# Aedes aegypti 5580062 – Uncharacterized protein [Q17J51]

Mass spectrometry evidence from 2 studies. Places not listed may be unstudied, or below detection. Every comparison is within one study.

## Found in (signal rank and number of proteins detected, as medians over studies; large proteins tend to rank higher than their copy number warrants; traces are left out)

testis (Aedes aegypti with Wolbachia pipientis) [#600 of 2400 (1 study)]
midgut [#1900 of 2900 (1 study)]

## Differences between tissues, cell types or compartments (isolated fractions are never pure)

Aedes aegypti; early embryo vs testis: quantified only in testis (n=3)